## mrp51 (Small ribosomal subunit protein bS1m), Neurospora crassa

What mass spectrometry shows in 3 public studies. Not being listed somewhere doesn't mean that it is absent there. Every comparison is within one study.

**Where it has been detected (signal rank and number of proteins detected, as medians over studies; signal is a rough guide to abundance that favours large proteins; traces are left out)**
* cultured cells | no. 670 of 3200 (2 studies, 440 to 890)
* mycelium | no. 1200 of 3600 (1 study)
* conidia | no. 1700 of 3600 (1 study)